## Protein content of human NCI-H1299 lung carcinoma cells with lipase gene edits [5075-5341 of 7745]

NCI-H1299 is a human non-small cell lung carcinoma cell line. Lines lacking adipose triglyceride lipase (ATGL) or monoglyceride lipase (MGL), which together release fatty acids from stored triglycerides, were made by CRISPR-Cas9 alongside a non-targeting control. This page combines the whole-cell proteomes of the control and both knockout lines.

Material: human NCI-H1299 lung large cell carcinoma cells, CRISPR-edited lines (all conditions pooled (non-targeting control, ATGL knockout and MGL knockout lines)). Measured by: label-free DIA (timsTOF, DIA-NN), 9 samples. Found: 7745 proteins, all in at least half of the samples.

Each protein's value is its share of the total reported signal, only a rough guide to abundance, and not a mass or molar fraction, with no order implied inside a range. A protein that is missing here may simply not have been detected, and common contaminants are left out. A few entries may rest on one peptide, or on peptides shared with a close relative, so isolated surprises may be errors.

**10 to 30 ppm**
ABI2 [Q9NYB9]
ABRACL [Q9P1F3]
ADPGK [Q9BRR6]
AEBP2 [Q6ZN18]
ALKBH3 [Q96Q83]
AMOTL2 [Q9Y2J4]
ANKRD50 [Q9ULJ7]
ANO6 [Q4KMQ2]
ANPEP [P15144]
AP4S1 [Q9Y587]
APPL2 [Q8NEU8]
ARHGAP12 [Q8IWW6]
ARHGEF17 [Q96PE2]
ARHGEF28 [Q8N1W1]
ARHGEF7 [Q14155]
ARL15 [Q9NXU5]
ARMC5 [Q96C12]
ASB1 [Q9Y576]
B3GLCT [Q6Y288]
BECN1 [Q14457]
BORCS8 [Q96FH0]
BSDC1 [Q9NW68]
BTBD2 [Q9BX70]
C7orf25 [Q9BPX7]
CASC3 [O15234]
CASKIN2 [Q8WXE0]
CASP6 [P55212]
CCDC186 [Q7Z3E2]
CCDC88C [Q9P219]
CCDC91 [Q7Z6B0]
CCNL2 [Q96S94]
CDC6 [Q99741]
CDKN2AIP [Q9NXV6]
CDKN2B [P42772]
CENPB [P07199]
CEP131 [Q9UPN4]
CERT1 [Q9Y5P4]
CHD2 [O14647]
CHD3 [Q12873]
CHKA [P35790]
CHML [P26374]
CKAP2L [Q8IYA6]
CNNM4 [Q6P4Q7]
CNOT6L [Q96LI5]
COL18A1 [P39060]
COMMD1 [Q8N668]
CRLF3 [Q8IUI8]
CRTC2 [Q53ET0]
CSPP1 [Q1MSJ5]
CTNNBIP1 [Q9NSA3]
DBT [P11182]
DCAF4 [Q8WV16]
DDHD2 [O94830]
DDX11 [Q96FC9]
DGKA [P23743]
DHRS11 [Q6UWP2]
DNAL1 [Q4LDG9]
DOCK5 [Q9H7D0]
DPP8 [Q6V1X1]
DPY19L4 [Q7Z388]
DUSP11 [O75319]
DUSP22 [Q9NRW4]
DYNLT3 [P51808]
EDEM3 [Q9BZQ6]
EEF1AKMT4 [P0DPD7]
EFR3A [Q14156]
EIF4EBP1 [Q13541]
EIF4ENIF1 [Q9NRA8]
EML1 [O00423]
EPM2AIP1 [Q7L775]
EXT1 [Q16394]
FAM111A [Q96PZ2]
FAM168A [Q92567]
FAM199X [Q6PEV8]
FAM8A1 [Q9UBU6]
FAM9C [Q8IZT9]
FBRS [Q9HAH7]
FN3KRP [Q9HA64]
FUT11 [Q495W5]
GARRE1 [O15063]
GDAP2 [Q9NXN4]
GEMIN2 [O14893]
GID4 [Q8IVV7]
GOSR1 [O95249]
GPATCH8 [Q9UKJ3]
GPC1 [P35052]
GPR39 [O43194]
GSDMD [P57764]
GSTCD [Q8NEC7]
GTF2H1 [P32780]
GTPBP8 [Q8N3Z3]
HDAC6 [Q9UBN7]
HDAC8 [Q9BY41]
HEATR5B [Q9P2D3]
HIBADH [P31937]
HIRA [P54198]
HOMER1 [Q86YM7]
HPS3 [Q969F9]
HS1BP3 [Q53T59]
HUS1 [O60921]
ID1 [P41134]
IFRD1 [O00458]
IKBKB [O14920]
IL1RAP [Q9NPH3]
INPP5A [Q14642]
INTS4 [Q96HW7]
IQSEC1 [Q6DN90]
IRAK2 [O43187]
ITPKC [Q96DU7]
KBTBD4 [Q9NVX7]
KIAA0319L [Q8IZA0]
KLF16 [Q9BXK1]
KRAS [P01116]
LAMB3 [Q13751]
LENG8 [Q96PV6]
LIMD1 [Q9UGP4]
LIN37 [Q96GY3]
LRCH1 [Q9Y2L9]
LRCH4 [O75427]
LRRC14 [Q15048]
MAD2L1BP [Q15013]
MALSU1 [Q96EH3]
MAP3K2 [Q9Y2U5]
MAPK7 [Q13164]
MAPK8 [P45983]
MARK2 [Q7KZI7]
MCCC1 [Q96RQ3]
MFSD5 [Q6N075]
MGA [Q8IWI9]
MICAL2 [O94851]
MICOS13 [Q5XKP0]
MIS18A [Q9NYP9]
MMGT1 [Q8N4V1]
MOB2 [Q70IA6]
MON1B [Q7L1V2]
MPP1 [Q00013]
MRM2 [Q9UI43]
MRPL42 [Q9Y6G3]
MSMO1 [Q15800]
MTCL2 [O94964]
MTFR2 [Q6P444]
MTMR1 [Q13613]
MTMR9 [Q96QG7]
NABP1 [Q96AH0]
NAPRT [Q6XQN6]
NDUFV3 [P56181]
NEIL2 [Q969S2]
NR3C1 [P04150]
NRIP3 [Q9NQ35]
NTAQ1 [Q96HA8]
NUFIP1 [Q9UHK0]
OMA1 [Q96E52]
ORC6 [Q9Y5N6]
OXR1 [Q8N573]
P3H3 [Q8IVL6]
PABIR2 [Q7Z309]
PAGR1 [Q9BTK6]
PANX1 [Q96RD7]
PASK [Q96RG2]
PCIF1 [Q9H4Z3]
PDK2 [Q15119]
PDK3 [Q15120]
PDYN [P01213]
PHKA1 [P46020]
PHKA2 [P46019]
PHKB [Q93100]
PHLDB1 [Q86UU1]
PHLDB2 [Q86SQ0]
PHLPP2 [Q6ZVD8]
PIK3R1 [P27986]
PLEK2 [Q9NYT0]
PNMA1 [Q8ND90]
POLR3E [Q9NVU0]
POU2F1 [P14859]
PPP1R14B [Q96C90]
PPP2R2D [Q66LE6]
PPP3CC [P48454]
PRCP [P42785]
PRELID1 [Q9Y255]
PREPL [Q4J6C6]
PRKRIP1 [Q9H875]
PRNP [P04156]
PRXL2A [Q9BRX8]
PTDSS2 [Q9BVG9]
PTPN9 [P43378]
PTX3 [P26022]
PYGO2 [Q9BRQ0]
RAB3IP [Q96QF0]
RAB6D/RAB6C [Q53S08]
RABEP1 [Q15276]
RAD51 [Q06609]
RAI1 [Q7Z5J4]
RASA3 [Q14644]
REEP6 [Q96HR9]
RGP1 [Q92546]
RICTOR [Q6R327]
RIOX2 [Q8IUF8]
RNF5 [Q99942]
RSBN1L [Q6PCB5]
RTN4IP1 [Q8WWV3]
RUSC1 [Q9BVN2]
SCRN2 [Q96FV2]
SDHD [O14521]
SELENOS [Q9BQE4]
SETD1A [O15047]
SKA1 [Q96BD8]
SLC17A5 [Q9NRA2]
SLC25A16 [P16260]
SLC25A20 [O43772]
SLC25A32 [Q9H2D1]
SLC7A6OS [Q96CW6]
SMG1 [Q96Q15]
SPG11 [Q96JI7]
SPOP [O43791]
STAG3 [Q9UJ98]
STAT5B [P51692]
STIM2 [Q9P246]
SYNGR1 [O43759]
TADA2B [Q86TJ2]
TAF1C [Q15572]
TAF5 [Q15542]
TAMM41 [Q96BW9]
TBC1D22A [Q8WUA7]
TECPR2 [O15040]
TFAP2A [P05549]
TGFBRAP1 [Q8WUH2]
THEM4 [Q5T1C6]
TIMM17B [O60830]
TIMP3 [P35625]
TMEM19 [Q96HH6]
TMEM30A [Q9NV96]
TNRC6A [Q8NDV7]
TNRC6B [Q9UPQ9]
TOB1 [P50616]
TOP3B [O95985]
TOPBP1 [Q92547]
TPRN [Q4KMQ1]
TRIM24 [O15164]
TRIM32 [Q13049]
TRIQK [Q629K1]
TRIT1 [Q9H3H1]
TRMT11 [Q7Z4G4]
TRMT13 [Q9NUP7]
TRUB2 [O95900]
TTC21B [Q7Z4L5]
TULP3 [O75386]
UBAC2 [Q8NBM4]
UBE2J1 [Q9Y385]
UMAD1 [C9J7I0]
UQCC4 [Q4G0I0]
VMA22 [Q96NT0]
WDR19 [Q8NEZ3]
WDR37 [Q9Y2I8]
WDR44 [Q5JSH3]
WDR91 [A4D1P6]
WIPI2 [Q9Y4P8]
WNK3 [Q9BYP7]
WNT5B [Q9H1J7]
ZDHHC20 [Q5W0Z9]
ZFP36L2 [P47974]
ZFY/ZFX [P08048]
ZMYM2 [Q9UBW7]
ZNF143 [P52747]
ZNF507 [Q8TCN5]
ZNF687 [Q8N1G0]
ZNF768 [Q9H5H4]
ZNRF2 [Q8NHG8]